== PLA2G2A – Phospholipase A2, membrane associated in Homo sapiens [P14555] ==

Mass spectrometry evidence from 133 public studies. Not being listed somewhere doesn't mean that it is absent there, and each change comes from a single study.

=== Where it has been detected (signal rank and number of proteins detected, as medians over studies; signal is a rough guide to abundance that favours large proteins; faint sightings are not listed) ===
* cartilage chondrocytes [rank 35 of 3100 (1 study)]
* tear fluid [rank 38 of 1800 (9 studies, middle half 24 to 95)]
* thoracic aorta [rank 75 of 6800 (1 study)]
* cartilage [rank 25 of 620 (1 study)]
* articular cartilage [rank 26 of 630 (3 studies, 15 to 88)]
* articular chondrocytes [rank 96 of 7200 (1 study)]
* intervertebral disc [rank 37 of 750 (2 studies, 34 to 40)]
* articular cartilage deep zone [rank 16 of 99 (1 study)]
* ocular surface [rank 76 of 1600 (1 study)]
* seminal plasma [rank 59 of 780 (1 study)]
* gastric tumor stroma [rank 89 of 1500 (1 study)]
* aortic valve [rank 150 of 3800 (1 study)]
* tear fluid and conjunctival cells [rank 83 of 1100 (1 study)]
* articular cartilage middle zone [rank 28 of 110 (1 study)]
* semen [rank 98 of 1300 (2 studies, 57 to 140)]
* amniotic fluid cells [rank 180 of 2700 (1 study)]
* meninges [rank 210 of 3100 (1 study)]
* palmar fascia [rank 57 of 160 (1 study)]
* feces (microbial community with Homo sapiens) [rank 200 of 1600 (2 studies, 45 to 360)]
* NP/inner annulus fibrosus [rank 200 of 990 (1 study)]
* right atrial appendage [rank 420 of 3900 (1 study)]
* inner annulus fibrosus [rank 220 of 970 (1 study)]
* gastric tumor tissue immune cells [rank 290 of 1600 (1 study)]
* outer annulus fibrosus [rank 290 of 1500 (1 study)]
* stool [rank 150 of 370 (1 study)]
* LS174T cells [rank 600 of 6000 (1 study)]
* carotid atherosclerotic plaque [rank 540 of 4400 (1 study)]
* sputum [rank 370 of 1800 (1 study)]
* lens capsule [rank 240 of 680 (2 studies, 230 to 250)]
* nucleus pulposus [rank 270 of 830 (1 study)]
* gut microbiome (microbial community with Homo sapiens) [rank 280 of 790 (1 study)]
* lung fibroblasts on scaffold [rank 200 of 390 (1 study)]
* terminal ileum [rank 410 of 1500 (1 study)]
* sperm [rank 580 of 2600 (7 studies, 130 to 2400)]
* feces [rank 290 of 610 (1 study)]
* thrombus [rank 560 of 2300 (1 study)]
* mitral valve [rank 330 of 780 (1 study)]
* municipal wastewater influent (microbial community with Homo sapiens) [rank 1200 of 9000 (1 study)]
* anus [rank 640 of 2600 (1 study)]
* rectal cancer [rank 820 of 4000 (1 study)]
* intervertebral disc (Homo sapiens with Mycobacterium tuberculosis) [rank 490 of 1400 (1 study)]
* synovial membrane [rank 1200 of 7000 (1 study)]
* prostate [rank 720 of 2500 (3 studies, 280 to 2400)]
* VL-17A cells [rank 1200 of 6100 (1 study)]
* ileum [rank 920 of 3500 (1 study)]
* femoral artery [rank 960 of 3600 (1 study)]
* gastric tumor tissue [rank 620 of 1500 (1 study)]
* ovary [rank 780 of 2300 (1 study)]
* saliva (microbial community with Homo sapiens) [rank 560 of 1100 (1 study)]
* coronary artery [rank 500 of 880 (1 study)]
* stool microbiome (microbial community with Homo sapiens) [rank 460 of 720 (1 study)]
* temporal artery [rank 1200 of 4200 (1 study)]
* skin [rank 1200 of 3700 (5 studies, 620 to 1300)]
* occipital artery [rank 1300 of 4200 (1 study)]
* melanoma [rank 1500 of 6100 (2 studies, 1200 to 1900)]
* anterior lens capsule [rank 1600 of 5500 (1 study)]
* sonicate fluid [rank 1200 of 2700 (1 study)]
* left atrium [rank 1700 of 5300 (1 study)]
* aqueous humor [rank 950 of 1500 (2 studies, 580 to 1300)]
* colorectal tumor [rank 2600 of 10000 (1 study)]
* 3D bone model [rank 1600 of 3300 (1 study)]
* lung [rank 2500 of 7300 (4 studies, 1500 to 5400)]
* right atrium [rank 2200 of 5200 (2 studies, 1200 to 3200)]
* alveolar type 2 epithelial cells [rank 1500 of 2600 (1 study)]
* skull [rank 2000 of 4200 (2 studies, 610 to 3300)]
* heart [rank 2000 of 4300 (2 studies, 1000 to 3000)]
* pancreatic duct-like organoids [rank 1900 of 3900 (1 study)]
* olfactory mucosa [rank 1800 of 3300 (1 study)]
* liver spheroids [rank 2400 of 5900 (1 study)]
* jejunal mucosa [rank 2600 of 6400 (1 study)]
* fibroblastic foci [rank 1700 of 2700 (1 study)]
* urinary bladder [rank 1900 of 3100 (2 studies, 1100 to 2700)]
* midbrain organoids [rank 2700 of 6300 (1 study)]
* choroid plexus organoids [rank 2700 of 6300 (1 study)]
* myocardium [rank 1800 of 2800 (1 study)]
* colon mucosa [rank 2400 of 4600 (2 studies, 2300 to 2500)]
* pancreatic tumor [rank 3300 of 8200 (2 studies, 3000 to 3700)]
* hepatocytes [rank 2900 of 5100 (1 study)]
* liver [rank 3000 of 5100 (5 studies, 2800 to 4100)]
* breast [rank 3400 of 5900 (1 study)]
* embryoid bodies [rank 4800 of 8900 (1 study)]
* kidney tubulointerstitium [rank 4200 of 6800 (1 study)]
* kidney cortex [rank 4100 of 6200 (1 study)]
* MFM223 and MDA-MB-231 cells [rank 4600 of 6900 (1 study)]
* LS180 cells [rank 7000 of 11000 (1 study)]

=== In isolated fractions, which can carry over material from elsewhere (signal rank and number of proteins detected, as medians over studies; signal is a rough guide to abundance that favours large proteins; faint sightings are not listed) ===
* AGS cells, extracellular vesicles [rank 10 of 1400 (1 study)]
* AGS cells, extracellular vesicles (Homo sapiens with Helicobacter pylori) [rank 27 of 1600 (1 study)]
* colorectal cancer organoids, culture medium [rank 63 of 3700 (1 study)]
* palmar fascia, decellularized extracellular matrix [rank 23 of 430 (1 study)]
* seminal plasma, extracellular vesicles [rank 62 of 2200 (1 study)]
* lung, insoluble fraction [rank 87 of 1400 (1 study)]
* musculoskeletal amyloidoma, Congo red-positive regions [rank 76 of 260 (1 study)]
* osteochondral explant culture medium, culture medium [rank 100 of 450 (1 study)]
* aorta, anion exchange late peak [rank 230 of 1700 (1 study)]
* skin, amyloid fibril extract [rank 320 of 1900 (1 study)]
* lung, extracellular vesicles [rank 390 of 1800 (1 study)]

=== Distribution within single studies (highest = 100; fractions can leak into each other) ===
* HCC70 cells 100, HCC1937 cells 13, HCC1954 cells 8, HCC1187 cells 8, down to HCC1569 cells 6
* articular cartilage deep zone 100, articular cartilage middle zone 28, articular cartilage superficial zone 7
* gastric tumor stroma 100, gastric tumor tissue immune cells 20, gastric tumor tissue 2
* fractions of DiFi cells: non-vesicular fraction 100, heavy extracellular vesicles 15, extracellular vesicles 12

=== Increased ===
* ascending colon biopsies from pediatric patients; Crohn's disease affected area vs control: 2.7× (n=32)
* human BT474 breast cancer cells; 20 µM E2 vs untreated: 6.8× (n=4)
* colon mucosa from surgical resections of humans; inflamed Crohn's disease vs non-IBD control: 3.5× (n=8)
* adipocytes differentiated in culture from stromal vascular fraction cells of human subcutaneous adipose tissue; rosiglitazone vs solvent control: 4.8× (n=7)
* embryoid bodies differentiated from human HS980 embryonic stem cells vs human HS980 embryonic stem cells; embryoid body differentiation vs undifferentiated stem cells: 3.9× (n=3)
* human HepG2 cells; PRMT6 knockout vs none, both in JMJD5 knockout cells: 2.4× (n=3)
* human NCI-H1944 lung adenocarcinoma cells; IFN-γ (24 h) vs no IFN-γ, both with PTP4A1 siRNA: 2.2× (n=3)
* human NCI-H1944 lung adenocarcinoma cells; IFN-γ (48 h) vs no IFN-γ, both with PTP4A1 siRNA: 2.6× (n=3)
* in vitro differentiated human SGBS adipocytes; rosiglitazone vs DMSO (8 days): 1.8× (n=3)

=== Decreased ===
* chondrocytes freshly isolated from knee cartilage of people with osteoarthritis; high-grade (degraded) vs low-grade (intact) cartilage from the same patients: 1.3× (n=68)
* early-stage non-small cell lung cancer tumours; large cell carcinoma vs adenocarcinoma: 2× (n=22)
* early-stage non-small cell lung cancer tumours; large cell neuroendocrine carcinoma vs adenocarcinoma: 1.8× (n=10)
* patient-derived organoids from metastatic prostate cancer (line B110L); olaparib plus abiraterone (24 h) vs untreated: 1.5× (n=2)
* in vitro differentiated human SGBS adipocytes; 10 µM TCBPA vs DMSO (8 days): 1.6× (n=4)
* tear fluid collected on Schirmer strips from human adults; Sjögren's syndrome dry eye vs healthy subjects: 7.4× (n=6)

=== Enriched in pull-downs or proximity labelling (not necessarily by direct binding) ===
* human cerebrospinal fluid peptides in the flow-through of mixed-mode anion exchange glycopeptide enrichment; nanoparticle set A enrichment vs no nanoparticles: quantified only in Nanoparticle A (n=2)

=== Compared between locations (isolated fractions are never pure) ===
* conditioned medium of human DiFi colorectal cancer cells grown in a 3D hollow-fiber bioreactor; non-vesicular fraction vs small EVs: 5.8× higher (n=4)
* Homo sapiens; tumor cell regions vs cancer-associated fibroblast regions: 27× lower (n=3)
* Homo sapiens; ductal organoids vs exocrine tissue: quantified only in Ductal organoids (n=2)
* Homo sapiens; skull vs pelvis: 2.3× higher (n=15)

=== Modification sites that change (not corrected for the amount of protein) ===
* K87 ubiquitylation (GlyGly on lysine) (P14555): left atrial appendage tissue of patients undergoing cardiac valve surgery; atrial fibrillation vs sinus rhythm: 3.7× lower (n=3)